Title: RAD21 RAD21 cohesin complex component, Equus caballus

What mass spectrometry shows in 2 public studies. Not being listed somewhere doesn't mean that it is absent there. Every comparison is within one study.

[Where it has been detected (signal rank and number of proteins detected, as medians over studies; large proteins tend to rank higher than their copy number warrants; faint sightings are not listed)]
superficial digital flexor tendon  rank 2000 of 4600 (1 study)
deep digital flexor tendon  rank 2200 of 3900 (1 study)
articular cartilage  rank 1900 of 3000 (1 study)
common digital extensor tendon  rank 2300 of 3800 (1 study)